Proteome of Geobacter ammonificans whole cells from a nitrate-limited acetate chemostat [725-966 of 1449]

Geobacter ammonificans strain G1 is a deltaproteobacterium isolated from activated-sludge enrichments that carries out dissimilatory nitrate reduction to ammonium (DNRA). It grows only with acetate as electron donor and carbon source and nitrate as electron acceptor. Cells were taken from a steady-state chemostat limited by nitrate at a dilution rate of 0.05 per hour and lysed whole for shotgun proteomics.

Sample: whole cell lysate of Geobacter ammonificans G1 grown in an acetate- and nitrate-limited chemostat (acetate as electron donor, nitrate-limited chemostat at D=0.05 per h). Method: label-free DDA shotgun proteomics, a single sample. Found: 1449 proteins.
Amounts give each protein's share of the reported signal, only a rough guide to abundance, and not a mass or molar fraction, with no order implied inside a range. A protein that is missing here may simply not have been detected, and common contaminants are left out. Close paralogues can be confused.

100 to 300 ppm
• 45537908 – conserved protein of unknown function
• 45538137 – Peptidase M16 domain protein
• 45538222 – Cobalt-precorrin-8X methylmutase
• 45538288 – Bifunctional protein HldE
• 45538350 – Transcriptional regulator BadM/Rrf2 family
• 45538366 – Pyruvate kinase
• 45538523 – 50S ribosomal subunit protein L3
• 45538547 – Methionine aminopeptidase
• 45538616 – putative Lipoprotein
• 45538761 – succinyl-CoA synthetase beta subunit
• 45538767 – Membrane-associated zinc metalloprotease
• 45539043 – P-protein
• 45539046 – cytidylate kinase
• 45539083 – 1-hydroxy-2-methyl-2-(E)-butenyl 4-diphosphate synthase
• 45539104 – CheW protein
• 45539199 – Dihydroorotase
• 45539470 – general secretory pathway component cryptic
• 45539564 – Indolepyruvate ferredoxin oxidoreductase alpha subunit (fragment)
• 45539838 – putative Cytochrome c
• 45539986 – 6 7-dimethyl-8-ribityllumazine synthase (Lumazine synthase)(riboflavin synthase beta chain)
• 45540059 – protein of unknown function
• 45540085 – conserved protein of unknown function
• 45540168 – UDP-N-acetylmuramoyl-tripeptide--D-alanyl-D-alanine ligase
• 45540172 – UDP-N-acetylglucosamine--N-acetylmuramyl-(pentapeptide) pyrophosphoryl-undecaprenol N-acetylglucosamine transferase
• 45540188 – Large-conductance mechanosensitive channel
• 45540195 – conserved protein of unknown function
• 45540440 – Chaperone DnaJ domain protein
• 45540557 – putative FecR domain containing protein
• 45540587 – putative transaldolase
• 45540616 – exported protein of unknown function
• 45540624 – Ribosomal silencing factor RsfS

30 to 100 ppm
• 45537767 – Glycerol-3-phosphate dehydrogenase
• 45537769 – Response regulator receiver modulated diguanylate cyclase with PAS/PAC sensor
• 45537779 – conserved protein of unknown function
• 45537798 – Thiamine biosynthesis protein ThiS
• 45537827 – molybdate transporter subunit
• 45537854 – Galactose-1-phosphate uridylyltransferase
• 45537855 – Glycoside hydrolase family 57
• 45537864 – protein of unknown function
• 45537875 – conserved protein of unknown function
• 45537876 – conserved protein of unknown function
• 45537896 – Transcriptional regulatory protein ZraR
• 45537898 – Surface antigen (D15)
• 45537922 – Flagellar M-ring protein
• 45537927 – conserved protein of unknown function
• 45537943 – RNA polymerase sigma factor WhiG
• 45537946 – Flagella basal body P-ring formation protein FlgA
• 45537951 – Flagellar hook-associated protein FlgK
• 45538016 – ThiJ/PfpI family protein
• 45538027 – conserved exported protein of unknown function
• 45538048 – conserved protein of unknown function
• 45538057 – conserved protein of unknown function
• 45538077 – membrane spanning protein in TolA-TolQ-TolR complex
• 45538078 – Nitrilase/cyanide hydratase and apolipoprotein N-acyltransferase
• 45538086 – Ribonuclease J 1
• 45538087 – putative ADP-ribosylation/Crystallin J1
• 45538092 – Precorrin-2 C20-methyltransferase / cobalt-factor II C20-methyltransferase
• 45538101 – TonB-dependent receptor plug
• 45538117 – NADPH-dependent 7-cyano-7-deazaguanine reductase
• 45538134 – Aminodeoxyfutalosine synthase
• 45538218 – putative fused malic enzyme oxidoreductase
• 45538234 – conserved protein of unknown function
• 45538241 – Inositol-1-monophosphatase
• 45538245 – OmpA/MotB domain protein
• 45538253 – Quinolinate synthase A
• 45538254 – Molybdopterin molybdenumtransferase 2
• 45538264 – conserved exported protein of unknown function
• 45538301 – 4Fe-4S ferredoxin iron-sulfur binding domain protein
• 45538306 – Hpt sensor hybrid histidine kinase
• 45538318 – Type III pantothenate kinase
• 45538337 – Glutamate dehydrogenase
• 45538345 – exported protein of unknown function
• 45538373 – 2-C-methyl-D-erythritol 4-phosphate cytidylyltransferase
• 45538377 – UDP-glucose 4-epimerase
• 45538381 – PAS/PAC sensor hybrid histidine kinase
• 45538385 – Cupin 2 conserved barrel domain protein
• 45538389 – conserved protein of unknown function
• 45538408 – Transcriptional regulator BadM/Rrf2 family
• 45538414 – Ferrochelatase
• 45538416 – protein of unknown function
• 45538451 – DNA-binding ATP-dependent protease La
• 45538467 – UDP-3-O-acylglucosamine N-acyltransferase
• 45538524 – 50S ribosomal protein L4
• 45538526 – 50S ribosomal protein L2
• 45538529 – 30S ribosomal subunit protein S3
• 45538533 – 30S ribosomal subunit protein S17
• 45538553 – conserved protein of unknown function
• 45538572 – putative integron gene cassette protein
• 45538580 – Adenosylmethionine-8-amino-7-oxononanoate aminotransferase
• 45538582 – Methyl-accepting chemotaxis sensory transducer
• 45538600 – Hopanoid biosynthesis associated radical SAM protein HpnH
• 45538605 – Alcohol dehydrogenase
• 45538608 – Nitrilase/cyanide hydratase and apolipoprotein N-acyltransferase
• 45538609 – NH(3)-dependent NAD(+) synthetase
• 45538642 – PTS system fructose subfamily IIA component
• 45538646 – RNA polymerase sigma-54 factor
• 45538650 – 3-deoxy-D-manno-octulosonate 8-phosphate phosphatase
• 45538656 – Universal stress protein Usp
• 45538659 – conserved exported protein of unknown function
• 45538663 – Indole-3-glycerol phosphate synthase
• 45538715 – Cadherin domain/calx-beta domain protein
• 45538731 – Fimbrial assembly family protein
• 45538738 – Spore coat polysaccharide biosynthesis protein SpsK
• 45538772 – uridylate kinase
• 45538778 – Deoxyguanosinetriphosphate triphosphohydrolase-like protein
• 45538814 – Band 7 protein
• 45538822 – Efflux transporter RND family MFP subunit
• 45538854 – Glycoside hydrolase 15-related
• 45538866 – conserved protein of unknown function
• 45538869 – conserved protein of unknown function
• 45538871 – Metal dependent phosphohydrolase
• 45538872 – Inorganic diphosphatase
• 45538878 – aminodeoxychorismate synthase subunit II
• 45538882 – Cupin 2 conserved barrel domain protein
• 45538887 – putative phenylacetate-CoA ligase
• 45538903 – Agmatine deiminase
• 45538904 – 4-diphosphocytidyl-2-C-methyl-D-erythritol kinase
• 45538923 – Methyl-accepting chemotaxis sensory transducer class 40H
• 45538932 – conserved exported protein of unknown function
• 45538939 – 50S ribosomal protein L32
• 45538940 – Phosphate acyltransferase
• 45538956 – ATP-dependent Clp protease ATP-binding subunit
• 45538966 – hydrogenase 1 small subunit
• 45538973 – Cytochrome c oxidase subunit 2 (modular protein)
• 45538980 – Cytochrome b6-f complex iron-sulfur subunit
• 45538987 – phosphoribosylglycinamide formyltransferase 1
• 45539000 – protein of unknown function
• 45539080 – Methyl-accepting chemotaxis sensory transducer
• 45539088 – Radical SAM domain protein
• 45539099
• 45539113 – conserved protein of unknown function
• 45539134 – 3-deoxy-manno-octulosonate cytidylyltransferase
• 45539136 – protein of unknown function
• 45539142 – putative Response regulator receiver domain protein
• 45539156 – CheA signal transduction histidine kinase
• 45539158 – Sulfate transporter/antisigma-factor antagonist STAS
• 45539161 – conserved exported protein of unknown function
• 45539165 – protein of unknown function
• 45539166 – CheW protein
• 45539177 – Ferredoxin
• 45539179 – TPR repeat-containing protein
• 45539271 – putative Histidine kinase
• 45539303 – ATP-independent chaperone alpha-crystallin/Hsp20 family (modular protein)
• 45539400 – IMP dehydrogenase
• 45539432 – Oligoendopeptidase pepF/M3 family
• 45539448 – Type IV pilus assembly PilZ
• 45539451 – 50S ribosomal subunit protein L20
• 45539455 – Acetoacetate metabolism regulatory protein AtoC
• 45539457 – Type II secretion system protein
• 45539459 – Type IV pilus assembly protein TapB
• 45539460 – Shikimate dehydrogenase
• 45539478 – conserved protein of unknown function
• 45539486 – exported protein of unknown function
• 45539490 – protease ATP-dependent zinc-metallo
• 45539499 – Histidine kinase
• 45539502 – protein of unknown function
• 45539507 – putative signal transduction protein
• 45539515 – Signal Recognition Particle (SRP) component with 4.5S RNA (ffs)
• 45539531 – Iron-sulfur cluster-binding protein
• 45539548 – Adenylate/guanylate cyclase with Chase sensor
• 45539571 – ABC transporter periplasmic substrate-binding protein
• 45539575 – Histidine kinase
• 45539577 – oligopeptide transporter subunit
• 45539619 – Mandelate racemase/muconate lactonizing protein
• 45539630 – LexA repressor
• 45539648 – conserved protein of unknown function
• 45539687 – Transcriptional regulator Crp/Fnr family
• 45539695 – conserved protein of unknown function
• 45539703 – Transcriptional regulatory protein ZraR
• 45539707 – Ppx/GppA phosphatase
• 45539715 – Diguanylate cyclase with GAF sensor
• 45539718 – deoxyuridinetriphosphatase
• 45539719 – Uncharacterized zinc protease YmxG
• 45539744 – conserved exported protein of unknown function
• 45539752 – conserved protein of unknown function
• 45539753 – Polymorphic outer membrane protein
• 45539754 – conserved exported protein of unknown function
• 45539763 – 30S ribosomal subunit protein S21
• 45539765 – imidazole glycerol phosphate synthase catalytic subunit with HisH
• 45539766 – 1-(5-phosphoribosyl)-5-[(5-phosphoribosylamino)methylideneamino] imidazole-4-carboxamide isomerase
• 45539773 – Thymidylate synthase ThyX
• 45539777 – Phosphoribosyltransferase
• 45539800 – ribonuclease HI degrades RNA of DNA-RNA hybrids
• 45539815 – multidrug efflux system
• 45539825 – NADH ubiquinone oxidoreductase 20 kDa subunit
• 45539827 – NADH dehydrogenase (Quinone)
• 45539836 – chaperone Hsp40 co-chaperone with DnaK
• 45539840 – HD domain protein
• 45539842 – Dihydroorotate dehydrogenase B (NAD(+)) catalytic subunit
• 45539863 – putative quinone oxidoreductase YhfP
• 45539876 – Amidohydrolase
• 45539903 – Rhodanese homology domain pair protein
• 45539905 – Nitrate ABC transporter substrate-binding protein
• 45539944 – Transcriptional regulatory protein ZraR
• 45539959 – Regulatory protein MarR
• 45539960 – bifunctional GDP-fucose synthetase: GDP-4-dehydro-6-deoxy-D-mannose epimerase and GDP-4-dehydro-6-L-deoxygalactose reductase
• 45539973 – Phosphoribosyl-AMP cyclohydrolase
• 45539983 – Chemotaxis protein CheC inhibitor of MCP methylation
• 45539991 – tryptophan synthase beta chain
• 45539996 – conserved exported protein of unknown function
• 45539997 – 7-cyano-7-deazaguanine synthase
• 45540030 – conserved protein of unknown function
• 45540043 – putative protease membrane anchored
• 45540055 – Radical SAM domain protein
• 45540088 – Shikimate kinase
• 45540135 – NADH-quinone oxidoreductase subunit M
• 45540170 – UDP-N-acetylmuramoylalanine--D-glutamate ligase
• 45540187 – conserved exported protein of unknown function
• 45540194 – Competence protein ComM
• 45540197 – putative Lipoprotein
• 45540205 – Phosphohistidine phosphatase SixA
• 45540220 – Hemerythrin-like metal-binding protein
• 45540223 – conserved protein of unknown function
• 45540226 – NAD-dependent epimerase/dehydratase
• 45540266 – putative GDP-6-deoxy-D-mannose reductase
• 45540309 – Outer membrane assembly lipoprotein YfiO
• 45540321 – sulfate/thiosulfate transporter subunit
• 45540322 – Thioredoxin-dependent 5'-adenylylsulfate reductase
• 45540323 – sulfate adenylyltransferase subunit 2 (Sulfate adenylate transferase) (SAT) (ATP-sulfurylase small subunit)
• 45540340 – Twitching mobility protein
• 45540345 – conserved exported protein of unknown function
• 45540375 – conserved protein of unknown function
• 45540383 – uridine 5'-(beta-1-threo-pentapyranosyl-4-ulose diphosphate) aminotransferase PLP-dependent
• 45540403 – Toluene tolerance family protein
• 45540427 – Transglutaminase domain protein
• 45540448 – Beta-lactamase domain protein
• 45540450 – putative Bacteriohemerythrin
• 45540455 – protein of unknown function
• 45540478 – NADPH-dependent FMN reductase
• 45540486 – conserved protein of unknown function
• 45540499 – hydrogenase 2 large subunit
• 45540504 – Secretion protein HlyD family protein
• 45540512 – Thiamine biosynthesis protein ThiF
• 45540516 – Biotin synthase
• 45540548 – conserved exported protein of unknown function
• 45540566 – Efflux transporter RND family MFP subunit
• 45540568 – conserved protein of unknown function
• 45540570 – 50S ribosomal subunit protein L27
• 45540576 – Response regulator receiver protein
• 45540577 – CheC inhibitor of MCP methylation
• 45540601 – Glyoxalase/bleomycin resistance protein/dioxygenase
• 45540627 – fragment of fused UDP-L-Ara4N formyltransferase